**Mogat1 – 2-acylglycerol O-acyltransferase 1, Mus musculus**

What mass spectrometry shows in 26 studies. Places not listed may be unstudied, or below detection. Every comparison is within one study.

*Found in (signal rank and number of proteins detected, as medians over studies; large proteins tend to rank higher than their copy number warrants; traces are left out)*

* gastric epithelial cells  rank 710 of 4400 (1 study)
* gonadal white adipose tissue  rank 560 of 1000 (1 study)
* activated CD4+ T cells  rank 1300 of 4800 (1 study)
* subcutaneous adipose tissue  rank 1800 of 8700 (1 study)
* visceral adipose tissue  rank 2200 of 8700 (1 study)
* stomach  rank 2100 of 7400 (2 studies, 2000 to 2200)
* gonadal adipose tissue  rank 2300 of 6400 (1 study)
* gonadal white adipocytes  rank 2700 of 7600 (1 study)
* brown adipose tissue  rank 3100 of 7900 (1 study)
* adipose tissue  rank 3000 of 6500 (1 study)
* subcutaneous white adipose tissue  rank 2900 of 6100 (3 studies, 2800 to 3800)
* kidney tubules  rank 3300 of 6100 (2 studies, 3100 to 3500)
* naive CD4+ T cells  rank 3100 of 4500 (1 study)
* kidney  rank 3900 of 6600 (8 studies, middle half 2100 to 4000)
* B16-F10 cells  rank 4700 of 7400 (1 study)
* glomeruli  rank 6100 of 9700 (1 study)

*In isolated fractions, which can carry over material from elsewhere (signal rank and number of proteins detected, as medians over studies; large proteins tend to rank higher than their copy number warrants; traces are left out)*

* adipocytes, extracellular vesicles  rank 310 of 1800 (1 study)
* kidney, integral membranes  rank 480 of 1700 (1 study)

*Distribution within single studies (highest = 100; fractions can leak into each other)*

* kidney 100, liver 16, brain 13
* stomach 100, gonadal adipose tissue 85, subcutaneous white adipose tissue 57, kidney 29

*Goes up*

* kidney of adult male C57BL/6 mice | sepsis-associated acute kidney injury vs sepsis without kidney injury, both 24 h after LPS | 1.8x (n=6)
* kidney of male mice | ischemia-reperfusion injury vs sham, both on methionine-deprived diet | 1.5x (n=3)
* kidney of mice with hepatocyte-specific Uox deletion and control mice | liver-specific Uox knockout vs control | 2.5x (n=6)
* liver of mice | with gut microbiota vs germ-free, both fed high linoleic safflower oil diet | quantified only in MPF linoleic (n=5)
* liver of mice | high-fat diet vs normal chow diet | 4.5x (n=8)

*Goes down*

* adipocyte-derived extracellular vesicles from epididymal white adipose tissue of male C57BL/6J mice, isolated by ultracentrifugation | obese vs lean mice, ultracentrifugation-isolated AdEVs | 2.9x (n=4)
* adipocyte-derived extracellular vesicles from epididymal white adipose tissue of male C57BL/6J mice, isolated by size-exclusion chromatography | obese vs lean mice, SEC-isolated AdEVs | 2.4x (n=4)
* brown adipose tissue of adult mice | germline Ucp1 knockout vs wild type | 1.4x (n=8)
* kidney of adult mice | unilateral ureteral obstruction vs sham operation | quantified only in Sham (n=5)
* liver of mice | treadmill exercise training vs sedentary, both on a high-fat diet | 2.3x (n=8)
* visceral white adipose tissue of adult male C57BL/6 mice | high-fat diet vs control diet | 3.8x (n=6)
* visceral white adipose tissue of adult male C57BL/6 mice | high-fat diet in low responders vs control diet | 2.5x (n=6)

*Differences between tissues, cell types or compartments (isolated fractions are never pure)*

* Mus musculus | kidney vs brain | 7.8x higher (n=2)